## RecQ-mediated genome instability protein 1 (RMI1) in Homo sapiens [Q9H9A7]

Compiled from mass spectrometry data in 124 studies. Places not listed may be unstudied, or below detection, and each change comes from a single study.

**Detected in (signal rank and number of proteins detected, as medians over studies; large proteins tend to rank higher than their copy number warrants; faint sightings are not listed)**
  HEK293T cells (Homo sapiens with Severe acute respiratory syndrome coronavirus 2)	no. 2000 of 5200 (1 study)
  RC-K8 cells	no. 2900 of 7800 (1 study)
  KM12 cells	no. 2500 of 5500 (2 studies, 2300 to 2600)
  OCI-Ly1 cells	no. 3600 of 7900 (1 study)
  T-ALL cells	no. 3500 of 7500 (1 study)
  tumor pericytes	no. 3100 of 5600 (1 study)
  D283 Med cells	no. 4100 of 9600 (1 study)
  Ishikawa cells	no. 3500 of 6800 (1 study)
  HaCaT cells	no. 3500 of 6600 (1 study)
  LM2 cells	no. 3700 of 7400 (1 study)
  MOLT-4 cells	no. 3300 of 5600 (2 studies, 3100 to 3500)
  NALM-6 cells	no. 4200 of 8100 (1 study)
  TIG-3 cells	no. 3800 of 6700 (1 study)
  Jurkat cells	no. 4100 of 7500 (5 studies, 3200 to 5200)
  U2OS cells	no. 4100 of 7300 (2 studies, 4000 to 4200)
  LS180 cells	no. 5000 of 11000 (1 study)
  HaCaT cells (Homo sapiens with Human alphaherpesvirus 1)	no. 3900 of 6600 (1 study)
  PANC-1 cells	no. 4500 of 8600 (1 study)
  CD4+ T cells	no. 4300 of 7700 (1 study)
  OPM-2 cells	no. 4400 of 8100 (1 study)
  MIA PaCa-2 cells	no. 3900 of 6100 (1 study)
  embryoid bodies	no. 4800 of 9500 (1 study)
  HL-60 cells	no. 3800 of 5900 (1 study)
  prostate cancer cells	no. 4900 of 9600 (1 study)
  K029A cells	no. 4100 of 6600 (1 study)
  MAST109 cells	no. 4700 of 8700 (1 study)
  SEM cells	no. 4600 of 8100 (1 study)
  lymphoma cell lines	no. 4900 of 9100 (1 study)
  stem cell-derived cerebral organoids	no. 3800 of 5600 (1 study)
  Mast97 cells	no. 4900 of 8700 (1 study)
  MCF-7 cells	no. 4400 of 7000 (2 studies, 4000 to 4900)
  LP-1 cells	no. 4800 of 8100 (1 study)
  induced pluripotent stem cells	no. 4700 of 8000 (7 studies, 1400 to 5200)
  K562 cells	no. 4500 of 7100 (2 studies, 4200 to 4800)
  HAP1 cells	no. 4500 of 7100 (5 studies, 3100 to 4800)
  osteosarcoma cells	no. 4500 of 7100 (1 study)
  1321N1 cells	no. 5600 of 11000 (1 study)
  cultured breast cell line	no. 4600 of 6900 (1 study)
  embryonic stem cells	no. 5200 of 9000 (3 studies, 4100 to 6100)
  SUM159PT cells	no. 4700 of 7200 (1 study)
  neural progenitor cells	no. 4800 of 7500 (2 studies, 4800 to 4900)
  A375 cells	no. 5000 of 8000 (3 studies, 2800 to 5700)
  hTERT RPE-1 cells	no. 4700 of 7100 (1 study)
  SH-SY5Y cells	no. 5400 of 9400 (5 studies, 4200 to 6100)
  1BR3-hTERT cells	no. 4800 of 7400 (1 study)
  MDA-MB-231 cells	no. 4800 of 7500 (2 studies, 3600 to 6100)
  U937 cells	no. 4800 of 7300 (1 study)
  HCT116 cells	no. 5200 of 8400 (4 studies, 3700 to 6000)
  Huh7 cells	no. 4700 of 6900 (1 study)
  Huh7 cells (Homo sapiens with MERS coronavirus)	no. 4700 of 6900 (1 study)
  giant cell tumor of bone cells	no. 4800 of 7000 (1 study)
  HT-1080 cells	no. 5300 of 8500 (2 studies, 5100 to 5500)
  Merkel cell carcinoma xenograft tumor (Homo sapiens with Mus musculus)	no. 5900 of 11000 (1 study)
  HepG2 cells	no. 5200 of 8200 (1 study)
  Flp-In T-REx 293 cells	no. 5300 of 8300 (1 study)
  SW480 cells	no. 5500 of 8800 (2 studies, 5000 to 6000)
  BT-549 cells	no. 5100 of 7500 (1 study)
  JJN-3 cells	no. 5400 of 8400 (1 study)
  T-REx-293 cells	no. 5600 of 8900 (1 study)
  HMC3 cells	no. 5300 of 8200 (1 study)
  MDA-MB-468 cells	no. 6200 of 11000 (1 study)
  SK-N-BE(2) cells	no. 5300 of 7600 (1 study)
  LS1034 cells	no. 5400 of 7900 (1 study)
  trophectoderm-like cells	no. 5600 of 8600 (1 study)
  MM.1S cells	no. 5600 of 8300 (1 study)
  HEK293T cells	no. 5600 of 8500 (3 studies, 1700 to 5900)
  HEK293 cells	no. 6100 of 9900 (2 studies, 5400 to 6900)
  iPSC-derived cardiomyocytes	no. 6500 of 11000 (1 study)
  COR-L24 cells	no. 5800 of 8500 (1 study)
  foreskin fibroblasts	no. 6000 of 9000 (1 study)

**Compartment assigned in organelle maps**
  nucleus	NCI-H1568 cells, NCI-H1975 cells, NCI-H2009 cells, HEK293 cells
  nucleosol	HCC827 cells, NCI-H322 cells

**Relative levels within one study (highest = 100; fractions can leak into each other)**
  bone cancer cell lines 100, endometrium cancer cell lines 86, esophagus cancer cell lines 80, prostate cancer cell lines 76, down to thyroid cancer cells 41

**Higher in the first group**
  human HT-1080 cells; NCGC-6782 (1 µM, 24 h) vs DMSO: 2.1× (n=4)
  human hTERT-RPE-1 cells synchronised with palbociclib; 6 h (S phase) vs 0 h after release from palbociclib arrest: 1.5× (n=2)
  human hTERT-RPE-1 cells synchronised with palbociclib; 10 h (G2) vs 0 h after release from palbociclib arrest: 1.6× (n=2)
  human hTERT-RPE-1 cells synchronised with palbociclib; 15 h (M/early G1) vs 0 h after release from palbociclib arrest: 1.6× (n=2)
  human KOLF2.1J iPSCs differentiated into neurons in culture; day 10 of neuronal differentiation vs undifferentiated iPSCs: 2.7× (n=5)
  human KOLF2.1J iPSCs differentiated into neurons in culture; day 14 of neuronal differentiation vs undifferentiated iPSCs: 2.7× (n=5)
  human K029A melanoma cells; chronic BRAF-inhibitor resistant vs parental, both DMSO-treated: 1.5× (n=3)
  human K029A melanoma cells; pitavastatin plus GGPP vs pitavastatin alone, in BRAF-inhibitor resistant cells: 1.4× (n=3)
  early-stage non-small cell lung cancer tumours; large cell neuroendocrine carcinoma vs adenocarcinoma: 2.4× (n=10)
  human PaTu-8902 pancreatic cancer cells; 500 nM brequinar (7 days) vs DMSO: 1.5× (n=3)
  human PaTu-8902 pancreatic cancer cells; 5 uM brequinar (7 days) vs DMSO: 1.3× (n=3)
  human SKOV3-IP1 ovarian cancer cells; 500 nM decitabine vs untreated: quantified only in decitabine (n=3)

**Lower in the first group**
  human 1BR3-hTERT immortalized fibroblasts; 6 Gy irradiation (48 h) vs untreated, in PBRM1 knockout cells: 3.6× (n=2)
  human A431 epidermoid carcinoma cells; gefitinib (48 h) vs untreated, both with control siRNA: 1.7× (n=3)
  differentiated polarized monolayers of human ARPE-19 cells; LPS (24 h) vs untreated: 1.4× (n=3)
  human BT474 breast cancer cells; 20 µM E2 vs untreated: 2.3× (n=4)
  embryoid bodies differentiated from human HS980 embryonic stem cells vs human HS980 embryonic stem cells; embryoid body differentiation vs undifferentiated stem cells: 1.5× (n=3)
  human HEK293T cells; chronic heat stress 39 °C for 4 days vs 37 °C, Hsp90α knockout: 2× (n=3)
  NP-40-insoluble fraction of human IMR90 lung fibroblasts; replicative senescent vs proliferative: quantified only in Proliferative (n=4)
  NP-40-insoluble fraction of human IMR90 lung fibroblasts; replicative senescent vs proliferative, both ATP-supplemented: quantified only in Proliferative ATP (n=4)
  proliferative early-passage human IMR90 lung fibroblasts; DMAG-17 (3 days) vs untreated: 2.7× (n=3)
  proliferative early-passage human IMR90 lung fibroblasts; serum starvation (0.01% FBS, 1 day) vs complete medium: quantified only in untreated (n=3)
  human IMR90 lung fibroblasts; replicative senescence vs proliferative: 1.7× (n=4)
  induced hepatocytes differentiated from human iPSCs in culture vs human induced pluripotent stem cells; induced hepatocytes vs iPSCs, both control: quantified only in iPSC control (n=5)
  human hiPSC-derived Ngn2-induced neurons vs human hiPSCs; Ngn2-induced neurons (18 days) vs hiPSCs: 5.8× (n=2)
  H9 human embryonic stem cells differentiating into induced neurons by NGN2 induction; day 4 vs day 0 of neuronal differentiation: 1.7× (n=2)
  H9 human embryonic stem cells differentiating into induced neurons by NGN2 induction; day 6 vs day 0 of neuronal differentiation: 1.5× (n=2)
  H9 human embryonic stem cells differentiating into induced neurons by NGN2 induction; day 8 vs day 0 of neuronal differentiation: 1.7× (n=2)
  H9 human embryonic stem cells differentiating into induced neurons by NGN2 induction; day 10 vs day 0 of neuronal differentiation: 1.7× (n=2)
  H9 human embryonic stem cells differentiating into induced neurons by NGN2 induction; day 12 vs day 0 of neuronal differentiation: 1.9× (n=2)
  human iPSC-derived cells carrying doxycycline-inducible NGN2, cultured feeder-free; day 7 of neuronal induction vs undifferentiated iPSCs: quantified only in iPSC (n=3)
  human iPSC-derived cells carrying doxycycline-inducible NGN2, cultured feeder-free; day 14 of neuronal induction vs undifferentiated iPSCs: 3.8× (n=3)
  human iPSC-derived endothelial cells vs human induced pluripotent stem cells; iPSC-derived endothelial cells (day 21) vs undifferentiated iPSCs: quantified only in iPSC (n=3)
  human induced pluripotent stem cells differentiated into keratinocytes in culture; day 17 of differentiation vs day 0: 1.9× (n=5)
  human Ff-I01 iPSCs differentiated into hepatocyte-like cells in 2D culture; day 4 of differentiation vs day 0 iPSCs: 3.4× (n=2)
  human Ff-I01 iPSCs differentiated into hepatocyte-like cells in 2D culture; day 7 of differentiation vs day 0 iPSCs: 2.2× (n=3)
  human Ff-I01 iPSCs differentiated into hepatocyte-like cells in 2D culture; day 9 of differentiation vs day 0 iPSCs: 2.3× (n=3)
  human Ff-I01 iPSCs differentiated into hepatocyte-like cells in 2D culture; day 11 of differentiation vs day 0 iPSCs: 3.2× (n=3); this study has 3 more such comparisons
  human K029A melanoma cells; pitavastatin (24 h) vs DMSO, in BRAF-inhibitor resistant cells: 1.4× (n=3)
  human LNCaP cells grown in charcoal-stripped serum medium; 10 nM R1881 vs ethanol vehicle: quantified only in vehicle (n=3)
  human LNCaP cells; compound T (48 h) vs DMSO: 2.5× (n=3)
  human MCF7 breast cancer cells; STARD7 shRNA knockdown vs control shRNA: 1.5× (n=3)
  human MDA-MB-231 breast cancer cells; palbociclib (7 days) vs DMSO, in serum-containing medium: 1.7× (n=2)
  human MDA-MB-231 breast cancer cells; palbociclib (7 days) vs DMSO, serum-free medium for the last 24 h: 1.5× (n=3)
  human MDA-MB-231 triple-negative breast cancer cells; radioresistant vs parental (radiosensitive): 1.6× (n=3)
  human MM.1S multiple myeloma cells; palbociclib (24 h) vs DMSO: 1.7× (n=2)
  human MM.1S multiple myeloma cells; YKL-06-102 (24 h) vs DMSO: 1.7× (n=2)
  human OMM2.5 uveal melanoma cells expressing Cas9 with a doxycycline-inducible CDS2 sgRNA; doxycycline-induced CDS2 knockout vs DMSO vehicle: 1.9× (n=3)
  human PANC-1 pancreatic cancer cells; RMC-7977 (168 h) vs DMSO: 2.1× (n=3)
  human PC3 cells; compound T (48 h) vs DMSO: 3× (n=3)
  human SH-SY5Y neuroblastoma cells; FT671 vs DMSO, undifferentiated: 2.1× (n=3)
  human SH-SY5Y neuroblastoma cells; retinoic acid in 10% FBS for 6 days vs undifferentiated: 1.8× (n=3)
  human SH-SY5Y neuroblastoma cells; retinoic acid then retinoic acid plus TPA in 10% FBS for 6 days vs undifferentiated: 4.3× (n=3)
  human SH-SY5Y neuroblastoma cells; retinoic acid in 3% FBS for 6 days vs undifferentiated: 2.3× (n=3)
  human SH-SY5Y neuroblastoma cells; retinoic acid then retinoic acid plus TPA in 3% FBS for 6 days vs undifferentiated: 2.8× (n=3)
  human SH-SY5Y neuroblastoma cells; differentiation for 10 days vs undifferentiated, wild type: 6.9× (n=3)
  human SW1222 colorectal cancer cells; hypoxia vs normoxia, both at pH 6.4: 2× (n=3)
  human SW1222 colorectal cancer cells; acidic pH 6.4 vs pH 7.4, both in hypoxia: 1.6× (n=3)
  human U251 glioblastoma cells under continuous temozolomide treatment; temozolomide for 13 days vs untreated: 1.7× (n=5)
  human U2OS osteosarcoma cells; Nutlin-3a (24 h) vs DMSO, in parental cells: 2× (n=10)
  human U2OS osteosarcoma cells; Nutlin-3a (24 h) vs DMSO, in RFX7 knock-out cells: 1.9× (n=10)

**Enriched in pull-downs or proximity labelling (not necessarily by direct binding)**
  co-immunoprecipitates from transfected human cells; IL-23alpha co-IP vs empty vector, both UV-irradiated: 2.3× (n=3)
  anti-HA pull-downs from human cultured cells arrested in mitosis with nocodazole and treated with BI-2536; PLK1-3HA pull-down vs control pull-down: 4.5× (n=6)
  biotinylated DNA pull-downs from nuclear extracts of human glioblastoma stem cells; IQGAP3 promoter region 1 DNA pull-down vs control pull-down: 11× (n=2)
  biotinylated DNA pull-downs from nuclear extracts of human glioblastoma stem cells; IQGAP3 promoter region 2 DNA pull-down vs control pull-down: 9.3× (n=2)
  lysates of interferon-treated, differentiated HBV-replicating HepG2H1.3 cells, pulled down with streptavidin beads; single-stranded DNA oligomer 033 pull-down vs beads only: 2.2× (n=4)
  lysates of interferon-treated, differentiated HBV-replicating HepG2H1.3 cells, pulled down with streptavidin beads; single-stranded DNA oligomer 034 pull-down vs beads only: 4.4× (n=4)
  streptavidin pull-downs from human U2OS cell lines stably expressing TurboID constructs; TurboID-PML wild type vs TurboID alone: quantified only in PML WT (n=3)
  streptavidin pull-downs from human U2OS cell lines stably expressing TurboID constructs; TurboID-PML 3MAS mutant vs TurboID alone: quantified only in PML 3MAS (n=3)
  streptavidin pull-downs from human U2OS cell lines stably expressing TurboID constructs; TurboID-PML wild type vs TurboID alone, both with arsenic trioxide: quantified only in PML WT ATO (n=3)
  streptavidin pull-downs of biotinylated proteins from human U-2 OS cells expressing TurboID-RPA2-mCherry-Cry2 vs streptavidin pull-downs of biotinylated proteins from human U-2 OS cells expressing TurboID-mCherry-Cry2; TurboID-RPA2 with blue light vs TurboID-mCherry-Cry2 with blue light: 6.6× (n=6, technical repeats)
  streptavidin pull-downs of biotinylated proteins from human U-2 OS cells expressing TurboID-RPA2-mCherry-Cry2 vs streptavidin pull-downs of biotinylated proteins from human U-2 OS cells expressing TurboID-mCherry-Cry2; TurboID-RPA2 dark vs TurboID-mCherry-Cry2 control: 2.9× (n=6, technical repeats)

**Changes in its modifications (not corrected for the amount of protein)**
  K453 acetylation (Q9H9A7): human HAP1 cells; HDAC3 knockout with catalytically inactive HDAC3 vs wild type: 1.6× higher (n=3)
  S225 phosphorylation (Q9H9A7): human OVCAR5 ovarian cancer cells; cisplatin for 24 h vs untreated, V5 control cells: 1.9× lower (n=4)
  S225 phosphorylation (Q9H9A7): human OVCAR5 ovarian cancer cells; cisplatin for 24 h vs untreated, V5-CT45 cells: 2.2× lower (n=4)
  S284 phosphorylation (Q9H9A7): human A549 cells; HBSS starvation (1 h) vs fed DMEM: 3× higher (n=6)
  S284 phosphorylation (Q9H9A7): human BL-2 Burkitt lymphoma cells; 30 min anti-IgM stimulation vs unstimulated, both with DMSO solvent: 1.7× higher (n=2)
  S284 phosphorylation (Q9H9A7): human DLD-1 cells; 10% serum (10 min) vs untreated: 1.6× higher (n=4)
  S284 phosphorylation (Q9H9A7): human HaCaT cells; 10% serum (10 min) vs untreated: 2.2× higher (n=4)
  S284 phosphorylation (Q9H9A7): human MIA PaCa-2 pancreatic cancer cells; MRTX1257 (24 h) vs DMSO: 1.3× higher (n=4)
  S284 phosphorylation (Q9H9A7): human RPE-1 retinal pigment epithelial cells; DYRK1A(WT)-SFB overexpression vs parental: 2× lower (n=4)
  S284 phosphorylation (Q9H9A7): human RPE-1 retinal pigment epithelial cells; kinase-dead DYRK1A(K188R)-SFB vs wild-type DYRK1A-SFB overexpression: 1.9× higher (n=4)
  S284 phosphorylation (Q9H9A7): human SW-480 colorectal adenocarcinoma cells; LB-100 (4 µM, 12 h) vs untreated: 2× higher (n=4)
  S292 phosphorylation (Q9H9A7): human BL-2 Burkitt lymphoma cells; 30 min anti-IgM stimulation vs unstimulated, both with DMSO solvent: 1.9× higher (n=2)
  S292 phosphorylation (Q9H9A7): human DLD-1 cells; 10% serum (10 min) vs untreated: 2.2× higher (n=4)
  S292 phosphorylation (Q9H9A7): human MCF-7 breast cancer cells; FGF4 (1 h) vs untreated: 2.1× higher (n=3)
  S292 phosphorylation (Q9H9A7): human MCF7 breast cancer cells; long-term estrogen-deprived (LTED) cells in their own estrogen-free medium vs parental cells in normal medium: 4.7× lower (n=3)
  S292 phosphorylation (Q9H9A7): human MIA PaCa-2 pancreatic cancer cells; MRTX1257 (24 h) vs DMSO: 1.4× lower (n=4)